**Protein content of the upper mouse heart in a Kawasaki disease vasculitis model**

The upper half of the heart, including the aortic root, was taken from 5-week-old male C57BL/6 mice two weeks after an injection of Lactobacillus casei cell wall extract (LCWE), which induces coronary arteritis resembling Kawasaki disease. Some LCWE-injected mice also received anakinra, a recombinant IL-1 receptor antagonist, and controls received saline. Mice were perfused with saline before harvest. The list combines tissue from all three groups, so it describes the combined material rather than any single condition.

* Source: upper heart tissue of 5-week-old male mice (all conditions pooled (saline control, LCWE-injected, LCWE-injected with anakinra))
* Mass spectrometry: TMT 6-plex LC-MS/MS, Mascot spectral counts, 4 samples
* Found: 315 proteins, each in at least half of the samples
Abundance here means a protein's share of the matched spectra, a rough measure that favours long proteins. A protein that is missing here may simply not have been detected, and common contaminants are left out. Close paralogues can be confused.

Rank	Gene	Protein	Abundance (ppm)
1	Atp5a1	ATP synthase subunit alpha	31000
2	Atp2a2	ATPase, Ca++ transporting, cardiac muscle, slow twitch 2, isoform CRA_b	23000
3	Slc25a4	Uncharacterized protein	23000
4	Myh6	MCG133649, isoform CRA_a	18000
5	Gapdh	Glyceraldehyde-3-phosphate dehydrogenase	17000
6	Actn2	Actinin alpha 2	17000
7	Hadha	Uncharacterized protein	13000
8	Acadvl	Very long-chain-specific acyl-CoA dehydrogenase, mitochondrial	13000
9	Ogdh	2-oxoglutarate dehydrogenase, mitochondrial	11000
10	Pygm	Alpha-1,4 glucan phosphorylase	11000
11	Ckm	Creatine kinase, muscle	11000
12	Acaa2	Uncharacterized protein	11000
13	Slc25a3	Uncharacterized protein	11000
14	Aldoa	Fructose-bisphosphate aldolase	10000
15	Atp5o	ATP synthase peripheral stalk subunit OSCP, mitochondrial	10000
16	Mybpc3	Myosin-binding protein C, cardiac-type	10000
17	Acadl	Long-chain-specific acyl-CoA dehydrogenase, mitochondrial	10000
18	Atp5f1	ATP synthase subunit b	10000
19	Ndufa9	NADH dehydrogenase [ubiquinone] 1 alpha subcomplex subunit 9, mitochondrial	10000
20	Idh2	Isocitrate dehydrogenase	8900
21	Mb	Myoglobin	8900
22	Tnni3	Troponin I, cardiac 3	8500
23	Tnnt2	Troponin T, cardiac muscle	8400
24	Ndufs1	Uncharacterized protein	8300
25	Uqcrc1	Uncharacterized protein	8100
26	Eno3	Eno3 protein	8100
27	Cycs	Cytochrome c	7800
28	Idh3a	Isocitrate dehydrogenase	7700
29	Acadm	Acyl-Coenzyme A dehydrogenase, medium chain	7700
30	Vdac1	Uncharacterized protein	7600
31	Acsl1	Long-chain-fatty-acid--CoA ligase 1	7500
32	Actc1	Uncharacterized protein	7400
33	Sdhb	Succinate dehydrogenase [ubiquinone] iron-sulfur subunit, mitochondrial	7300
34	Slc25a11	Solute carrier family 25 (Mitochondrial carrier oxoglutarate carrier), member 11, isoform CRA_b	7200
35	Gm20425	Predicted gene 20425	6700
36	Hsp90ab1	Heat shock protein 84b	6700
37	Atp5c1	ATP synthase subunit gamma	6600
38	Hspa8	Uncharacterized protein	6600
39	Atp1a1	Sodium/potassium-transporting ATPase subunit alpha	6600
40	Ryr2	Ryanodine receptor 2	6500
41	Oxct1	Succinyl-CoA:3-ketoacid-coenzyme A transferase	6400
42	Etfdh	Electron transfer flavoprotein-ubiquinone oxidoreductase, mitochondrial	6400
43	Cs	Citrate synthase	6400
44	Mdh2	Malate dehydrogenase	6400
45	Eci1	Uncharacterized protein	6400
46	Idh3b	Isocitrate dehydrogenase	6400
47	Sucla2	Succinate-CoA ligase subunit beta	6400
48	Cpt1b	Uncharacterized protein	6300
49	Anxa6	Annexin	6100
50	Pdha1	Pyruvate dehydrogenase E1 component subunit alpha	5900
51	Dld	Dihydrolipoyl dehydrogenase	5800
52	Tuba4a	Tubulin alpha chain	5700
53	Acat1	Uncharacterized protein	5600
54	Vdac3	Voltage-dependent anion-selective channel protein 3	5500
55	Hadhb	Trifunctional enzyme subunit beta, mitochondrial	5500
56	COX2	Cytochrome c oxidase subunit 2	5500
57	Ldha	L-lactate dehydrogenase	5500
58	Pgam2	Phosphoglycerate mutase	5200
59	Decr1	Decr1 protein	5000
60	Gm45233	Predicted gene 45233	5000
61	Vdac2	Voltage-dependent anion-selective channel protein 2	4900
62	Aldh2	Aldehyde dehydrogenase, mitochondrial	4900
63	Ndufa4	Cytochrome c oxidase subunit NDUFA4	4600
64	Myl2	Myosin regulatory light chain 2, ventricular/cardiac muscle isoform	4600
65	Ldhb	L-lactate dehydrogenase	4600
66	Fabp3	Fatty acid binding protein 3, muscle and heart	4300
67	Uqcrc2	Cytochrome b-c1 complex subunit 2, mitochondrial	4200
68	Immt	MICOS complex subunit MIC60	4200
69	Phb2	Prohibitin 2	4200
70	Csl	Citrate synthase	4100
71	Pgk1	Phosphoglycerate kinase	4100
72	Gstm1	Glutathione S-transferase Mu 1	4100
73	Sod2	Superoxide dismutase	3900
74	Pgm2	Phosphoglucomutase-2	3900
75	Got1	Aspartate aminotransferase, cytoplasmic	3800
76	Crat	Carnitine O-acetyltransferase	3800
77	Pfkm	ATP-dependent 6-phosphofructokinase	3800
78	Sdha	Succinate dehydrogenase [ubiquinone] flavoprotein subunit, mitochondrial	3800
79	Cox4i1	Cytochrome c oxidase subunit IV isoform 1	3700
80	Akr1b3	aldose reductase	3700
81	Ndufs2	NADH dehydrogenase [ubiquinone] iron-sulfur protein 2, mitochondrial	3700
82	Casq2	Calsequestrin	3700
83	Ldb3	LIM domain-binding protein 3	3700
84	Myl3	Myosin light chain 3	3600
85	Ndufa12	NADH dehydrogenase [ubiquinone] 1 alpha subcomplex subunit 12	3500
86	Pygb	Alpha-1,4 glucan phosphorylase	3500
87	Pkm	Pyruvate kinase PKM	3400
88	Eef2	Uncharacterized protein	3400
89	Hk1	Hexokinase 1, isoform CRA_f	3400
90	Atp5k	ATP synthase, H+ transporting, mitochondrial F1F0 complex, subunit e	3300
91	Ndufv1	NADH dehydrogenase [ubiquinone] flavoprotein 1, mitochondrial	3300
92	Gpi1	Glucose-6-phosphate isomerase	3300
93	Tubb4b	Tubulin beta chain	3300
94	Hist2h4	Histone H4	3300
95	Tpi1	Triosephosphate isomerase	3200
96	Csrp3	Cysteine and glycine-rich protein 3	3000
97	Mdh1	Malate dehydrogenase, cytoplasmic	3000
98	Dlat	Dlat protein	2900
99	Ywhag	14-3-3 protein gamma subtype	2900
100	Cryab	Alpha-crystallin B chain	2900
101	Eef1a1	Elongation factor 1-alpha	2900
102	Slc25a13	Uncharacterized protein	2900
103	Ehd2	Ehd2 protein	2700
104	Hist1h2bj	Histone H2B	2700
105	H2afj	Histone H2A	2700
106	Pfn1	Profilin	2700
107	Cox5b	Cytochrome c oxidase subunit 5B, mitochondrial	2700
108	Mtch2	Mitochondrial carrier homolog 2	2700
109	Cox6b1	Cytochrome c oxidase subunit 6B1	2700
110	ND1	NADH-ubiquinone oxidoreductase chain 1	2700
111	Myom1	Myomesin-1	2700
112	Sdhc	Succinate dehydrogenase complex, subunit C, integral membrane protein	2600
113	Phb	Prohibitin	2500
114	Tln1	Uncharacterized protein	2300
115	Hsd17b10	3-hydroxyacyl-CoA dehydrogenase type-2	2300
116	Ndufc2	NADH dehydrogenase [ubiquinone] 1 subunit C2	2300
117	Cpt2	Uncharacterized protein	2300
118	Slc25a5	ADP/ATP translocase	2200
119	Q8BPF4	Globin domain-containing protein	2200
120	Hnrnpa2b1	Heterogeneous nuclear ribonucleoprotein A2/B1	2200
121	Atp5l	ATP synthase subunit	2200
122	Serpina1a	Alpha-1-antitrypsin 1-1	2200
123	Prdx1	Peroxiredoxin-1	2200
124	Fabp4	Fabp4 protein	2100
125	Atp5h	ATP synthase subunit d, mitochondrial	2100
126	EG433182	Enolase 1, alpha non-neuron	2100
127	Fh1	Fumarate hydratase 1	1900
128	Flna	Filamin, alpha	1900
129	Ckmt1	Creatine kinase, mitochondrial 1, ubiquitous, isoform CRA_a	1900
130	Eef1g	Eukaryotic translation elongation factor 1 gamma	1900
131	Acot2	Acyl-CoA thioesterase 2	1900
132	Uqcrb	Cytochrome b-c1 complex subunit 7	1900
133	Taldo1	Transaldolase	1900
134	Gdi2	Rab GDP dissociation inhibitor	1800
135	HBB1	Hemoglobin beta chain subunit	1800
136	Ndufa10	NADH dehydrogenase [ubiquinone] 1 alpha subcomplex subunit 10, mitochondrial	1800
137	Idh3g	Isocitrate dehydrogenase	1800
138	Atp5j2	ATP synthase subunit f, mitochondrial	1800
139	Hsdl2	Hydroxysteroid dehydrogenase-like protein 2	1800
140	Aldh6a1	Aldh6a1 protein	1800
141	Nme2	Nucleoside diphosphate kinase	1800
142	Myom2	Myomesin-2	1800
143	Hsp90b1	Uncharacterized protein	1800
144	Hibch	3-hydroxyisobutyryl-CoA hydrolase, mitochondrial	1800
145	Ahnak	Ahnak protein	1800
146	Ephx2	Uncharacterized protein	1800
147	Serpinh1	Uncharacterized protein	1800
148	Etfb	Electron transfer flavoprotein subunit beta	1800
149	Vim	Vimentin	1800
150	Ndufb3	Uncharacterized protein	1800
151	Lonp1	Lon protease homolog, mitochondrial	1800
152	Suclg2	Succinate--CoA ligase	1800
153	Nebl	Nebulette	1800
154	Vcp	Uncharacterized protein	1800
155	Serpina3k	Serine (or cysteine) peptidase inhibitor, clade A, member 3K	1800
156	Rab1a	RAB1, member RAS oncogene family, isoform CRA_a	1800
157	Ehd4	EH-domain containing 4-KJR	1700
158	Ttn	Titin	1700
159	ND4	NADH-ubiquinone oxidoreductase chain 4	1700
160	Acadsb	Uncharacterized protein	1700
161	Pdlim5	PDZ and LIM domain protein 5	1700
162	Anxa2	Annexin	1700
163	Rpl31	60S ribosomal protein L31	1700
164	Echs1	Enoyl Coenzyme A hydratase, short chain, 1, mitochondrial, isoform CRA_c	1700
165	Hk2	Hexokinase-2	1700
166	Acot13	Thioesterase superfamily member 2	1700
167	Rps3	Uncharacterized protein	1600
168	D10Jhu81e	ES1 protein homolog, mitochondrial	1600
169	Slc16a1	Uncharacterized protein	1600
170	Cltc	Uncharacterized protein	1500
171	Slc4a1	Anion exchange protein	1500
172	Prdx6	Peroxiredoxin-6	1500
173	Pgam1	Phosphoglycerate mutase	1500
174	Ech1	Delta(3,5)-Delta(2,4)-dienoyl-CoA isomerase, mitochondrial	1500
175	Ppib	Peptidyl-prolyl cis-trans isomerase	1500
176	ATP8	ATP synthase protein 8	1500
177	Rps13	Small ribosomal subunit protein uS15	1500
178	Ndufs4	NADH dehydrogenase [ubiquinone] iron-sulfur protein 4, mitochondrial	1500
179	Oat	Ornithine aminotransferase, isoform CRA_b	1500
180	Prdx2	Prdx2 protein	1500
181	Hspd1	60 kDa heat shock protein, mitochondrial	1400
182	Hnrnpk	Heterogeneous nuclear ribonucleoprotein K	1400
183	Opa1	Dynamin-like 120 kDa protein, mitochondrial	1400
184	Ndufa8	NADH dehydrogenase (Ubiquinone) 1 alpha subcomplex, 8	1400
185	Uba1	Uncharacterized protein	1400
186	Uqcr10	RIKEN cDNA 1110020P15, isoform CRA_b	1400
187	Hspe1	Heat shock protein 1 (Chaperonin 10)	1400
188	Hist2h3c1	Histone H3.2	1400
189	Rpl18a	60S ribosomal protein L18a	1300
190	Apoa1	Uncharacterized protein	1300
191	Pcca	Propionyl-CoA carboxylase alpha chain, mitochondrial	1300
192	Gyg	Glycogenin	1300
193	Aifm1	Apoptosis-inducing factor 1, mitochondrial	1300
194	Msn	Uncharacterized protein	1300
195	Acss1	Acetyl-coenzyme A synthetase	1300
196	Slc25a20	Solute carrier family 25 (Mitochondrial carnitine/acylcarnitine translocase), member 20	1300
197	Pabpc4	Polyadenylate-binding protein	1300
198	Mpc2	Mitochondrial pyruvate carrier 2	1300
199	Calr	Calreticulin	1300
200	Gstk1	Glutathione S-transferase kappa 1	1200
201	Rps19	40S ribosomal protein S19	1100
202	Hspb1	Hspb1 protein	1100
203	Bcat2	Branched-chain-amino-acid aminotransferase	1100
204	Akr1b10	Aldo-keto reductase family 1, member B10 (aldose reductase)	1100
205	Nipsnap2	Uncharacterized protein	1100
206	Ppp2r1a	Protein phosphatase 2 (Formerly 2A), regulatory subunit A (PR 65), alpha isoform	1100
207	Suclg1	Succinate--CoA ligase	1100
208	Park7	Protein/nucleic acid deglycase DJ-1	1100
209	Coq8a	Atypical kinase COQ8A, mitochondrial	1100
210	Pccb	Pccb protein	1100
211	Apoo	MICOS complex subunit	1100
212	Sdhd	Succinate dehydrogenase [ubiquinone] cytochrome b small subunit	1100
213	Prdx5	Peroxiredoxin-5, mitochondrial	1100
214	Gpd1	Glycerol-3-phosphate dehydrogenase	1100
215	Hspa5	Uncharacterized protein	1000
216	Rps5	Small ribosomal subunit protein uS7	1000
217	ND2	NADH-ubiquinone oxidoreductase chain 2	1000
218	P4hb	Protein disulfide-isomerase	910
219	Ogdhl	Ogdhl protein	910
220	Rab7	Ras-related protein Rab-7a	910
221	Crip2	Crip2 protein	910
222	Ndufb4	Ndufb4 protein	910
223	Tpm1	Tropomyosin 1, alpha, isoform CRA_c	910
224	Cd36	Uncharacterized protein	910
225	Smyd1	SET and MYND domain containing 1, isoform CRA_a	910
226	Ndufs8	Uncharacterized protein	910
227	Dysf	Dysferlin	910
228	Fasn	Fatty acid synthase	910
229	Art3	NAD(P)(+)--arginine ADP-ribosyltransferase	910
230	CYTB	Cytochrome b	910
231	Acox1	Peroxisomal acyl-coenzyme A oxidase 1	910
232	Lrpap1	Uncharacterized protein	890
233	Hspg2	Basement membrane-specific heparan sulfate proteoglycan core protein	890
234	Ak3	GTP:AMP phosphotransferase AK3, mitochondrial	890
235	Ptgr2	Prostaglandin reductase 2	890
236	COX1	Cytochrome c oxidase subunit 1	890
237	Idh1	Isocitrate dehydrogenase	890
238	Gja1	Gap junction protein	890
239	Myl7	Myosin, light polypeptide 7, regulatory	870
240	Rpl3	Uncharacterized protein	840
241	Reep5	Receptor expression-enhancing protein	840
242	Ndufa5	Uncharacterized protein	840
243	Q8K1U6	Hemopexin	840
244	Cox7a1	Cytochrome c oxidase subunit 7A1, mitochondrial	840
245	Ndufb6	NADH dehydrogenase [ubiquinone] 1 beta subcomplex subunit 6	840
246	Lypla1	Acyl-protein thioesterase 1	840
247	Rpl5	60S ribosomal protein L5	840
248	Fermt2	Pleckstrin homology domain containing, family C (With FERM domain) member 1	840
249	Rps11	40S ribosomal protein S11	840
250	Rpl7	Uncharacterized protein	820
251	Sar1a	GTP-binding protein SAR1a	820
252	Hist1h2bm	Histone H2B	800
253	Endog	Endonuclease G	800
254	Selenbp2	Selenium-binding protein 2	800
255	Gm9493	40S ribosomal protein S7	800
256	Tfrc	Transferrin receptor protein 1	750
257	Slc25a12	Calcium-binding mitochondrial carrier protein Aralar1	750
258	Rtn4ip1	Reticulon 4 interacting protein 1	750
259	Tnnc1	Troponin C, slow skeletal and cardiac muscles	750
260	Agl	Amylo-1,6-glucosidase, 4-alpha-glucanotransferase	730
261	Ak1	Adenylate kinase isoenzyme 1	730
262	Rpl4	Uncharacterized protein	730
263	Aldh5a1	Aldhehyde dehydrogenase family 5, subfamily A1	730
264	Rps3a1	40S ribosomal protein S3a	640
265	Hsd17b4	Uncharacterized protein	640
266	Cavin1	Uncharacterized protein	640
267	Rps2-ps6	Ribosomal protein S2, pseudogene 6	640
268	Apool	MICOS complex subunit	640
269	Cand2	Uncharacterized protein	480
270	Ugp2	Uncharacterized protein	480
271	Iars2	Iars2 protein	480
272	Rsu1	Uncharacterized protein	480
273	Arpc2	Arp2/3 complex 34 kDa subunit	480
274	Sptan1	Spna2 protein	480
275	Tuba1c	Tubulin alpha chain	440
276	Ppia	Peptidyl-prolyl cis-trans isomerase	440
277	Ddb1	Damaged-DNA recognition protein 1	440
278	Q8K4K8	Antioxidant protein	440
279	Hnrnpu	Uncharacterized protein	440
280	Fis1	Mitochondrial fission 1 protein	410
281	Trap1	Uncharacterized protein	410
282	Mek4b	MEK4b	410
283	Lpl	Lipoprotein lipase	410
284	Pmpca	Uncharacterized protein	410
285	Timm44	Timm44 protein	410
286	Psmd2	Uncharacterized protein	410
287	Rtn2	Reticulon	410
288	Wdr1	Uncharacterized protein	410
289	Adssl1	Adenylosuccinate synthetase isozyme 1	410
290	Bdh1	D-beta-hydroxybutyrate dehydrogenase, mitochondrial	410
291	Dglucy	Uncharacterized protein	410
292	Dars	Aspartate--tRNA ligase, cytoplasmic	410
293	Ap2b1	AP complex subunit beta	410
294	Ndufb10	NADH dehydrogenase [ubiquinone] 1 beta subcomplex subunit 10	410
295	Hnrnpa3	Heterogeneous nuclear ribonucleoprotein A3	410
296	Gstm2	Glutathione S-transferase	410
297	Tubb2b	Tubulin beta chain	410
298	Actn4	Alpha-actinin-4	410
299	Hibadh	3-hydroxyisobutyrate dehydrogenase	320
300	Cct8	T-complex protein 1 subunit theta	320
301	Spr	Sepiapterin reductase	320
302	Arf3	ADP-ribosylation factor 3	320
303	Bckdha	2-oxoisovalerate dehydrogenase subunit alpha, mitochondrial	320
304	Dstn	Destrin	320
305	Cct2	Chaperonin subunit 2 (Beta), isoform CRA_a	320
306	Rps9	40S ribosomal protein S9	320
307	Dnm1l	Uncharacterized protein	320
308	Rhoa	Transforming protein RhoA	320
309	Pkp2	Plakophilin-2	320
310	Fgb	Fibrinogen, B beta polypeptide, isoform CRA_a	320
311	Mpc1	Mitochondrial pyruvate carrier	320
312	Acad12	Acyl-Coenzyme A dehydrogenase family, member 12	320
313	Actb	Actin, beta	320
314	Cct4	T-complex protein 1 subunit delta	320
315	Rpl17	Rpl17 protein	320

The top of the list is dominated by mitochondrial energy metabolism, including ATP synthase subunits, fatty acid oxidation enzymes such as Acadvl, Hadha and Cpt1b, and citric acid cycle enzymes. Cardiac contractile and calcium-handling proteins (Myh6, Atp2a2, Tnni3, Tnnt2, Ryr2, Mybpc3) and myoglobin also rank high, as expected for heart muscle. Beta-globin and albumin near the top show that residual blood remains despite perfusion, and several entries are named only 'Uncharacterized protein' by the database, so their gene symbols are the better guide. Values are each protein's share of the identified spectra, not absolute amounts.